# Cenpf (Centromere protein F), Mus musculus

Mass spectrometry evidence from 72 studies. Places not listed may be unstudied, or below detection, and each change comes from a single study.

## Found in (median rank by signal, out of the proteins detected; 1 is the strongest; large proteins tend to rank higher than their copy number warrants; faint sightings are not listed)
ML-1 cells | no. 240 of 7000 (1 study)
MH22a cells | no. 360 of 6300 (1 study)
somites | no. 650 of 7500 (1 study)
Th17 cells | no. 590 of 6000 (1 study)
MIN6 cells | no. 720 of 8300 (1 study)
anterior presomitic mesoderm | no. 710 of 7500 (1 study)
posterior presomitic mesoderm | no. 800 of 7400 (1 study)
oocytes | no. 390 of 1500 (3 studies, 260 to 3400)
spermatogonia | no. 1100 of 4600 (1 study)
CGR8 cells | no. 1400 of 6000 (1 study)
full-grown oocytes | no. 1200 of 4200 (1 study)
testis | no. 1800 of 7200 (3 studies, 1300 to 4200)
embryo | no. 1600 of 5700 (1 study)
Ba/F3 cells | no. 1700 of 5700 (1 study)
head | no. 1700 of 5800 (1 study)
embryonic stem cells | no. 1800 of 5000 (11 studies, middle half 1700 to 2300)
rectus femoris muscle | no. 1400 of 2700 (1 study)
osteoclasts | no. 1500 of 3400 (1 study)
oocytes and preimplantation embryos | no. 1400 of 2600 (1 study)
mIMCD-3 cells | no. 2200 of 4700 (1 study)
CD8+ T cells | no. 2800 of 7700 (3 studies, 2300 to 4800)
striatum | no. 2900 of 7800 (1 study)
gastruloids | no. 2500 of 5500 (1 study)
morula | no. 2000 of 3300 (1 study)
Th2 cells | no. 3200 of 7200 (2 studies, 2600 to 3800)
spinal cord neural stem cells | no. 2900 of 5400 (1 study)
thoracic aorta | no. 3500 of 7900 (1 study)
NIH-3T3 cells | no. 3500 of 6800 (1 study)
retina | no. 3000 of 4800 (1 study)
kidney medullary cells | no. 2900 of 4200 (1 study)
lymph node T cells | no. 4000 of 7000 (1 study)
blood progenitor cells | no. 4400 of 8300 (1 study)
T cells | no. 3800 of 6100 (1 study)
cytotoxic T cells | no. 4100 of 6800 (3 studies, 4000 to 4200)
B cells | no. 4200 of 7100 (2 studies, 3400 to 5000)
preosteoclasts | no. 3700 of 5600 (1 study)
CD4+ T cells | no. 4500 of 7200 (2 studies, 4100 to 4900)
pluripotent stem cells | no. 4500 of 7000 (1 study)
hepatoma cells | no. 5000 of 8600 (1 study)
mini-oocytes | no. 4200 of 6000 (1 study)
NSC-34 cells | no. 4300 of 6300 (1 study)
IMG microglial cells | no. 5600 of 8300 (1 study)

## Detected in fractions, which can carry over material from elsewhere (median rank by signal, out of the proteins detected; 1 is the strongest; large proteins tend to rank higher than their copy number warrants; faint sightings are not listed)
heart, membranes | no. 160 of 2700 (1 study)
embryonic stem cells, chromatin | no. 560 of 3400 (4 studies, 450 to 1200)
embryonic stem cells, nuclear extract | no. 620 of 3800 (1 study)
epiblast stem cells, chromatin | no. 670 of 4000 (1 study)
embryonic stem cells, nucleus | no. 690 of 3600 (2 studies, 270 to 1100)
early differentiated embryonic stem cells, chromatin | no. 790 of 4200 (1 study)

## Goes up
CD3/CD28 stimulation for 48 h vs not stimulated, Foxk1 knockout, in CD8+ T cells from wild-type mice: quantified only in KO 48 h (n=4)
CYLD-deficient vs wild-type, day 4 of reprogramming, in mouse embryonic fibroblasts and early iPSC colonies during reprogramming with Yamanaka factors: 3.1× (n=3)
2iL to serum/LIF for 7 days vs 2iL, in mouse E14Tg2a embryonic stem cells: 1.5× (n=3)
tirapazamine-resistant subline (kept in 5 µM tirapazamine) vs parental line, in mouse MH22a hepatoma cells: 1.4× (n=3)
postnatal day 10 vs day 5, in oocytes isolated from mouse ovaries: 2.1× (n=6)
postnatal day 15 vs day 10, in oocytes isolated from mouse ovaries: 3.5× (n=6)

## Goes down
Eif4a1 knockout vs wild type, in splenic B cells from Cd23-cre mice activated for 24 h on CD40L-expressing feeder cells with IL-4: 2.5× (n=3)
anti-CD40 (40 h) vs naive, in B cells purified from lymph nodes of adult C57BL/6 mice: 2.1× (n=3)
anti-CD40 + IL-4 (40 h) vs naive, in B cells purified from lymph nodes of adult C57BL/6 mice: 1.7× (n=3)
midostaurin (100 nM, 24 h) vs untreated, in subcellular fractions of mouse Ba/F3 cells expressing FLT3-ITD in the juxtamembrane domain: 2.9× (n=4)
Usp30 knockout vs wild type, both restimulated with anti-CD3 for 4.5 h plus cycloheximide, in in vitro activated cytotoxic T lymphocytes from mouse, maintained in IL-2: 1.9× (n=4)
Ctu1 knockout vs control, both with 50 nM rapamycin, in mouse EPP2 pancreatic cancer cells with doxycycline-induced Cas9: 1.7× (n=5)
Elp3 knockout vs control, both with 50 nM rapamycin, in mouse EPP2 pancreatic cancer cells with doxycycline-induced Cas9: 1.8× (n=5)
50 nM rapamycin (40 h) vs DMSO in Ctu1 knockout cells, in mouse EPP2 pancreatic cancer cells with doxycycline-induced Cas9: 1.7× (n=5)
50 nM rapamycin (40 h) vs DMSO in Elp3 knockout cells, in mouse EPP2 pancreatic cancer cells with doxycycline-induced Cas9: 1.5× (n=5)
96 h vs 0 h, in mouse embryonic stem cell-derived gastruloids: 1.6× (n=3)
120 h vs 0 h, in mouse embryonic stem cell-derived gastruloids: 1.7× (n=3)
IL-4 vs untreated, in cultured primary mouse mast cells: quantified only in untreated (n=4)
IgE and IL-4 vs untreated, in cultured primary mouse mast cells: quantified only in untreated (n=4)
IL-4 and IL-33 vs untreated, in cultured primary mouse mast cells: 1.9× (n=4)
4F mini-oocytes (day 21) vs in vivo fully grown oocytes, in oocyte-like cells (mini-oocytes) induced in culture from mouse embryonic stem cells vs fully grown oocytes collected from ovaries of mice: 16× (n=3)
8F mini-oocytes (day 21) vs in vivo fully grown oocytes, in oocyte-like cells (mini-oocytes) induced in culture from mouse embryonic stem cells vs fully grown oocytes collected from ovaries of mice: 20× (n=3)
LPS vs untreated, in ROSA control knockout cells, in RAW264.7-Dox-Cas9 mouse macrophage cells with Cas9 induced by doxycycline: 1.8× (n=3)
4 weeks vs 1 week of age, in spleen of C57BL/6J mice: 2.4× (n=10)
8 weeks vs 4 weeks of age, in spleen of C57BL/6J mice: quantified only in 4 weeks (n=10)

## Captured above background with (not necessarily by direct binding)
Flag-EZH2 pull-down vs untagged control, in anti-FLAG pull-downs from testis nuclear extracts of adult mice: quantified only in EZH2-Flag (n=2)

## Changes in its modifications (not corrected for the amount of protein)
S247 phosphorylation (E9Q3P4): quizartinib (24 h) vs untreated, in mouse Ba/F3 cells expressing FLT3-ITD with the insertion in the juxtamembrane domain: 2.3× lower (n=4)
S812 phosphorylation (E9Q3P4): quizartinib (24 h) vs untreated, in mouse Ba/F3 cells expressing FLT3-ITD with the insertion in the juxtamembrane domain: 2× lower (n=4)
S812 phosphorylation (E9Q3P4): 4OHT induction of cRAF-ErT2 (2 h) vs non-induced, both with DMSO, in Erk1-knockout, Erk2-null mouse embryonic stem cells expressing analogue-sensitive Erk2 Q103A and inducible cRAF-ErT2: 4.7× higher (n=3)
S812 phosphorylation (E9Q3P4): 1-NM-PP1 vs DMSO pretreatment, both with 4OHT induction, in Erk1-knockout, Erk2-null mouse embryonic stem cells expressing analogue-sensitive Erk2 Q103A and inducible cRAF-ErT2: 4.5× lower (n=3)
S827 phosphorylation (E9Q3P4): JAK2 V617F vs wild-type JAK2, both untreated, in mouse Ba/F3 pro-B cells expressing JAK2: 1.9× higher (n=4)
S827 phosphorylation (E9Q3P4): quizartinib (24 h) vs untreated, in mouse Ba/F3 cells expressing FLT3-ITD with the insertion in the juxtamembrane domain: 2.3× lower (n=4)